## N-Palmitoylglycine

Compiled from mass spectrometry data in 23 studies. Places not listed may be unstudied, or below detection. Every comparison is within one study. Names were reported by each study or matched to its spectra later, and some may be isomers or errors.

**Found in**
blood plasma (Homo sapiens) — 10 studies
feces (Homo sapiens) — 3 studies
blood serum (Mus musculus) — 3 studies
blood serum (Homo sapiens) — 2 studies
colon contents (Mus musculus) — 2 studies
cecal contents (Mus musculus) — 2 studies
blood serum (Homo sapiens with Plasmodium falciparum) — 1 study
blood plasma (Mus musculus) — 1 study
feces (Mus musculus) — 1 study
cecum (Mus musculus with Escherichia coli) — 1 study
cecum (Mus musculus) — 1 study
colon mucosa (Mus musculus) — 1 study
stomach contents (Mus musculus) — 1 study
proximal small intestine contents (Mus musculus) — 1 study
mid small intestine contents (Mus musculus) — 1 study
distal small intestine contents (Mus musculus) — 1 study
right ventricle (Rattus norvegicus) — 1 study
blood plasma (Rattus norvegicus) — 1 study
feces (microbial community with Homo sapiens) — 1 study

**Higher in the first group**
colorectal adenoma vs healthy controls — human feces — 1.8x (n=30)

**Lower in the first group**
week 4 vs week 1 after diagnosis — stool of people with primary Clostridioides difficile infection — 2.1x (n=36)